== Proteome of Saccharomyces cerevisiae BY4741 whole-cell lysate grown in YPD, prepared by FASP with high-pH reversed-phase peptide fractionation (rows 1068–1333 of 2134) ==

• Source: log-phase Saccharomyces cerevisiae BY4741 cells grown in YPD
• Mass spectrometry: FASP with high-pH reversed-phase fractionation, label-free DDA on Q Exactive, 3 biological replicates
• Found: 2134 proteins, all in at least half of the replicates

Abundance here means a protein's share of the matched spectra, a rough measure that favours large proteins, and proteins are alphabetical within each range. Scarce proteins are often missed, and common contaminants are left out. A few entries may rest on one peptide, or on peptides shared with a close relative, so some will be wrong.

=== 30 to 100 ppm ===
• AAC1, ADP,ATP carrier protein 1
• ABF1, ARS-binding factor 1
• ACS1, Acetyl-coenzyme A synthetase 1
• AFG1, Protein AFG1
• AFG2, ATPase family gene 2 protein
• AIM21, Altered inheritance of mitochondria protein 21
• AIP1, Actin-interacting protein 1
• ALO1, D-arabinono-1,4-lactone oxidase
• AOS1, DNA damage tolerance protein RHC31
• APL4, AP-1 complex subunit gamma-1
• APS3, AP-3 complex subunit sigma
• ARB1, ABC transporter ATP-binding protein ARB1
• ARP5, Actin-related protein 5
• ARP9, Actin-like protein ARP9
• ASF1, Histone chaperone ASF1
• ATG27, Autophagy-related protein 27
• ATP11, Protein ATP11, mitochondrial
• BAR1, Barrierpepsin
• BCP1, Protein BCP1
• BNA2, Indoleamine 2,3-dioxygenase
• BRX1, Ribosome biogenesis protein BRX1
• CBC2, Nuclear cap-binding protein subunit 2
• CCR4, CCR4-Not complex 3'-5'-exoribonuclease subunit Ccr4
• CEX1, Cytoplasmic export protein 1
• CIC1, Proteasome-interacting protein CIC1
• COP1, Coatomer subunit alpha
• COX5B, Cytochrome c oxidase subunit 5B, mitochondrial
• CSE1, Importin alpha re-exporter
• CSR1, Phosphatidylinositol transfer protein CSR1
• CWP1, Cell wall protein CWP1
• CYR1, Adenylate cyclase
• DAP2, Dipeptidyl aminopeptidase B
• DET1, Broad-range acid phosphatase DET1
• DOG2, 2-deoxyglucose-6-phosphate phosphatase 2
• DPH5, Diphthine methyl ester synthase
• DUS3, tRNA-dihydrouridine(47) synthase [NAD(P)(+)]
• EAF3, Chromatin modification-related protein EAF3
• EDC3, Enhancer of mRNA-decapping protein 3
• EFM5, Protein-lysine N-methyltransferase EFM5
• EMC1, ER membrane protein complex subunit 1
• EMG1, Ribosomal RNA small subunit methyltransferase NEP1
• END3, Actin cytoskeleton-regulatory complex protein END3
• ENT5, Epsin-5
• EPS1, ER-retained PMA1-suppressing protein 1
• ERB1, Ribosome biogenesis protein ERB1
• ERP1, Protein ERP1
• ERP2, Protein ERP2
• EXG2, Glucan 1,3-beta-glucosidase 2
• EXO84, Exocyst complex component EXO84
• FCP1, RNA polymerase II subunit A C-terminal domain phosphatase
• FES1, Hsp70 nucleotide exchange factor FES1
• FIS1, Mitochondrial fission 1 protein
• FMP10, Uncharacterized mitochondrial membrane protein FMP10
• FMP40, Protein adenylyltransferase SelO, mitochondrial
• FMP41, Oxaloacetate tautomerase FMP41, mitochondrial
• FSF1, Sideroflexin FSF1
• FSH3, Family of serine hydrolases 3
• FUN12, Eukaryotic translation initiation factor 5B
• FYV8, Protein FYV8
• GAR1, H/ACA ribonucleoprotein complex subunit GAR1
• GCD10, tRNA (adenine(58)-N(1))-methyltransferase non-catalytic subunit TRM6
• GDA1, Guanosine-diphosphatase
• GIR2, Protein GIR2
• GLY1, Low specificity L-threonine aldolase
• GRX1, Glutaredoxin-1
• GRX3, Monothiol glutaredoxin-3
• GSH2, Glutathione synthetase GSH2
• GSY2, Glycogen [starch] synthase isoform 2
• GYL1, Probable GTPase-activating protein GYL1
• HEM4, Uroporphyrinogen-III synthase
• HER1, HMG2-induced ER-remodeling protein 1
• HIS6, 1-(5-phosphoribosyl)-5-[(5-phosphoribosylamino)methylideneamino] imidazole-4-carboxamide isomerase
• HOC1, Putative glycosyltransferase HOC1
• HSM3, DNA mismatch repair protein HSM3
• IGD1, Inhibitor of glycogen debranching 1
• IMO32, Probable alcohol acetyltransferase
• ISW1, ISWI chromatin-remodeling complex ATPase ISW1
• KAP104, Importin subunit beta-2
• KEX1, Pheromone-processing carboxypeptidase KEX1
• KRI1, Protein KRI1
• KTR3, Probable mannosyltransferase KTR3
• LEA1, U2 small nuclear ribonucleoprotein A'
• LIP5, Lipoyl synthase, mitochondrial
• LSM3, LSM complex subunit LSM3
• MAD2, Mitotic spindle checkpoint component MAD2
• MAF1, Repressor of RNA polymerase III transcription MAF1
• MAK5, ATP-dependent RNA helicase MAK5
• MCM7, DNA replication licensing factor MCM7
• MCX1, ATP-dependent clpX-like chaperone, mitochondrial
• MET12, Methylenetetrahydrofolate reductase 1
• MET13, Methylenetetrahydrofolate reductase 2
• MEU1, S-methyl-5'-thioadenosine phosphorylase
• MIC26, MICOS subunit MIC26
• MIX17, Mitochondrial intermembrane space cysteine motif-containing protein MIX17
• MLC1, Myosin light chain 1
• MNN2, Alpha-1,2-mannosyltransferase MNN2
• MNN5, Alpha-1,2-mannosyltransferase MNN5
• MOG1, Nuclear import protein MOG1
• MPD2, Protein disulfide isomerase MPD2
• MPP10, U3 small nucleolar RNA-associated protein MPP10
• MRP1, Small ribosomal subunit protein mS43
• MRPL1, Large ribosomal subunit protein uL1m
• MRPL17, Large ribosomal subunit protein mL46
• MRS6, Rab proteins geranylgeranyltransferase component A
• MSW1, Tryptophan--tRNA ligase, mitochondrial
• NAB3, Nuclear polyadenylated RNA-binding protein 3
• NAS6, Probable 26S proteasome regulatory subunit p28
• NBA1, Protein NBA1
• NCE103, Carbonic anhydrase
• NOC3, Nucleolar complex-associated protein 3
• NOC4, Nucleolar complex protein 4
• NOG2, Nucleolar GTP-binding protein 2
• NOP6, Nucleolar protein 6
• NPA3, GPN-loop GTPase 1
• NRD1, Protein NRD1
• NSP1, Nucleoporin NSP1
• NTH1, Cytosolic neutral trehalase
• NUP159, Nucleoporin NUP159
• NUP57, Nucleoporin NUP57
• OCA1, Putative tyrosine-protein phosphatase OCA1
• OCT1, Mitochondrial intermediate peptidase
• OSH7, Oxysterol-binding protein homolog 7
• OTU1, Ubiquitin thioesterase OTU1
• PAM16, Mitochondrial import inner membrane translocase subunit TIM16
• PAM17, Presequence translocated-associated motor subunit PAM17, mitochondrial
• PAR32, Protein PAR32
• PBR1, Uncharacterized oxidoreductase YNL181W
• PCK1, Phosphoenolpyruvate carboxykinase (ATP)
• PCS60, Oxalate--CoA ligase
• PDR17, Phosphatidylinositol transfer protein PDR17
• PFD1, Prefoldin subunit 1
• PHA2, Probable prephenate dehydratase
• PHO23, Transcriptional regulatory protein PHO23
• PHO86, Inorganic phosphate transporter PHO86
• PHO88, SRP-independent targeting protein 3
• PIN3, [PSI+] inducibility protein 3
• PPT1, Serine/threonine-protein phosphatase T
• PPZ2, Serine/threonine-protein phosphatase PP-Z2
• PRO1, Glutamate 5-kinase
• PRS4, Ribose-phosphate pyrophosphokinase 4
• PSP2, Protein PSP2
• PTC5, [Pyruvate dehydrogenase [acetyl-transferring]]-phosphatase 1, mitochondrial
• PUP1, Proteasome subunit beta type-2
• PYC2, Pyruvate carboxylase 2
• RAD27, Flap endonuclease 1
• RAM2, Protein farnesyltransferase/geranylgeranyltransferase type-1 subunit alpha
• RBK1, Ribokinase
• REG1, Resistance to glucose repression protein 1
• REP2, Partitioning protein REP2
• REV3, DNA polymerase zeta catalytic subunit
• RFA1, Replication factor A protein 1
• RFA2, Replication factor A protein 2
• RFC5, Replication factor C subunit 5
• RGD1, RHO GTPase-activating protein RGD1
• RGD2, Rho-GTPase-activating protein RGD2
• RHO5, GTP-binding protein RHO5
• RIA1, Ribosome assembly protein 1
• RIM11, Serine/threonine-protein kinase RIM11/MSD1
• RIO2, Serine/threonine-protein kinase RIO2
• RKI1, Ribose-5-phosphate isomerase
• RKM1, Ribosomal lysine N-methyltransferase 1
• ROK1, ATP-dependent RNA helicase ROK1
• ROT2, Glucosidase 2 subunit alpha
• RPA43, DNA-directed RNA polymerase I subunit RPA43
• RPB2, DNA-directed RNA polymerase II subunit RPB2
• RPB4, DNA-directed RNA polymerase II subunit RPB4
• RPC53, DNA-directed RNA polymerase III subunit RPC4
• RPL37B, Large ribosomal subunit protein eL37B
• RPS26A, Small ribosomal subunit protein eS26A
• RRP5, rRNA biogenesis protein RRP5
• RRS1, Regulator of ribosome biosynthesis
• RSC2, Chromatin structure-remodeling complex subunit RSC2
• RSC9, Chromatin structure-remodeling complex subunit RSC9
• RSM25, Small ribosomal subunit protein mS23
• RSP5, E3 ubiquitin-protein ligase RSP5
• RTK1, Probable serine/threonine-protein kinase RTK1
• RXT2, Transcriptional regulatory protein RXT2
• SCP1, Transgelin
• SDO1, Ribosome maturation protein SDO1
• SEC26, Coatomer subunit beta
• SEC4, Ras-related protein SEC4
• SEC65, Signal recognition particle subunit SEC65
• SEG1, Eisosome protein SEG1
• SEH1, Nucleoporin SEH1
• SER2, Phosphoserine phosphatase
• SFH1, Chromatin structure-remodeling complex subunit SFH1
• SFH5, Phosphatidylinositol transfer protein SFH5
• SGT1, Protein SGT1
• SHE3, SWI5-dependent HO expression protein 3
• SIP2, SNF1 protein kinase subunit beta-2
• SIT4, Serine/threonine-protein phosphatase PP1-1
• SLT2, Mitogen-activated protein kinase SLT2/MPK1
• SNL1, HSP70 co-chaperone SNL1
• SPE2, S-adenosylmethionine decarboxylase proenzyme
• SPG4, Stationary phase protein 4
• SRP54, Signal recognition particle subunit SRP54
• SSS1, Protein transport protein SSS1
• SUA7, Transcription initiation factor IIB
• SUP35, Eukaryotic peptide chain release factor GTP-binding subunit
• SVF1, Ceramide-binding protein SVF1
• SVL3, Styryl dye vacuolar localization protein 3
• SWH1, Oxysterol-binding protein homolog 1
• SWI3, SWI/SNF complex subunit SWI3
• SYP1, Suppressor of yeast profilin deletion
• TAF10, SAGA complex/transcription factor TFIID complex subunit TAF10
• TAF5, SAGA complex/transcription factor TFIID complex subunit TAF5
• TCD2, tRNA threonylcarbamoyladenosine dehydratase 2
• TDA1, Serine/threonine-protein kinase TDA1
• TFA1, Transcription initiation factor IIE subunit alpha
• TIF6, Eukaryotic translation initiation factor 6
• TKL2, Transketolase 2
• TMT1, Trans-aconitate 3-methyltransferase
• TOM20, Mitochondrial import receptor subunit TOM20
• TOM71, Protein TOM71
• TOS1, Probable circularly permuted 1,3-beta-glucanase TOS1
• TPK1, cAMP-dependent protein kinase type 1
• TPK2, cAMP-dependent protein kinase type 2
• TPM1, Tropomyosin-1
• TPS3, Trehalose synthase complex regulatory subunit TPS3
• TRM82, tRNA (guanine-N(7)-)-methyltransferase non-catalytic subunit TRM82
• TRS31, Trafficking protein particle complex subunit 31
• TRS33, Trafficking protein particle complex subunit 33
• TSR4, 20S rRNA accumulation protein 4
• UBP2, Ubiquitin carboxyl-terminal hydrolase 2
• UBX5, UBX domain-containing protein 5
• UBX7, UBX domain-containing protein 7
• UFD2, E4 ubiquitin-protein ligase UFD2
• URE2, Transcriptional regulator URE2
• UTP9, U3 small nucleolar RNA-associated protein 9
• VMA7, V-type proton ATPase subunit F
• VPS17, Vacuolar protein sorting-associated protein 17
• VPS21, Vacuolar protein sorting-associated protein 21
• VPS75, Vacuolar protein sorting-associated protein 75
• VTC2, Vacuolar transporter chaperone complex subunit 2
• WWM1, WW domain-containing protein WWM1
• XKS1, Xylulose kinase
• YAP1802, Clathrin coat assembly protein AP180B
• YBR053C, Uncharacterized protein YBR053C
• YDR061W, Uncharacterized ABC transporter ATP-binding protein YDR061W
• YDR262W, FAS1 domain-containing protein YDR262W
• YGL039W, Putative uncharacterized oxidoreductase YGL039W
• YGL082W, Uncharacterized protein YGL082W
• YGR130C, Uncharacterized protein YGR130C
• YGR250C, Uncharacterized RNA-binding protein YGR250C
• YHI9, Uncharacterized isomerase YHI9
• YHR138C, Uncharacterized protein YHR138C
• YJR142W, Uncharacterized protein YJR142W
• YKL033W-A, Probable pseudouridine-5'-phosphatase YKL033W-A
• YKR070W, Mitochondrial hydrolase YKR070W
• YLR118C, Acyl-protein thioesterase 1
• YLR287C, Uncharacterized protein YLR287C
• YMC1, Mitochondrial glycine transporter YMC1
• YML6, Large ribosomal subunit protein uL4m
• YMR295C, Uncharacterized protein YMR295C
• YNL035C, Uncharacterized WD repeat-containing protein YNL035C
• YNL115C, Uncharacterized vacuolar membrane protein YNL115C
• YOL057W, Probable dipeptidyl peptidase 3
• YOL120C, RPL18A, Ribosomal 60S subunit protein L18A
• YOP1, Protein YOP1
• YOR020W-A, Uncharacterized protein YOR020W-A
• YOR182C, RPS30B, Protein component of the small (40S) ribosomal subunit
• YPK1, Serine/threonine-protein kinase YPK1
• YPR172W, Pyridoxamine 5'-phosphate oxidase homolog
• YRA2, RNA annealing protein YRA2
• YTM1, Ribosome biogenesis protein YTM1
• ZNG1, Zinc-regulated GTPase metalloprotein activator 1